**Oleic acid pretreatment in iron-loaded human HEK-293 cells**

HEK-293 cells pretreated with 50 µM oleic acid were compared with vehicle-pretreated cells, after both were exposed for 4 hours to 16 mM ferric ammonium citrate to model iron overload. Oleic acid protects cells from ferroptosis, an iron-dependent death driven by peroxidation of polyunsaturated membrane lipids, partly by changing membrane lipid composition.

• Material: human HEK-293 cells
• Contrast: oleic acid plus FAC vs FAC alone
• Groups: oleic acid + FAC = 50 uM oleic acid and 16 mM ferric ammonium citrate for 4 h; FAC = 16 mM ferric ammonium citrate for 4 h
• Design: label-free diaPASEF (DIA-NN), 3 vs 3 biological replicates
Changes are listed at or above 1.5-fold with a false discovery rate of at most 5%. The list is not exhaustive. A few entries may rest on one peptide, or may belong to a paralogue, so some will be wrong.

Of 9180 proteins compared, 2 were higher and none lower in “oleic acid + FAC” than in “FAC”.

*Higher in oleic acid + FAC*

| gene | protein name | fold | replicates agreeing |
| --- | --- | --- | --- |
| PNPLA2 | Patatin-like phospholipase domain-containing protein 2 | 2x | 3/3 |
| PLIN2 | Perilipin-2 | 2x | 3/3 |

Perilipin-2 and adipose triglyceride lipase (PNPLA2) are each about twofold higher with oleic acid, as expected when extra fatty acid is stored in lipid droplets.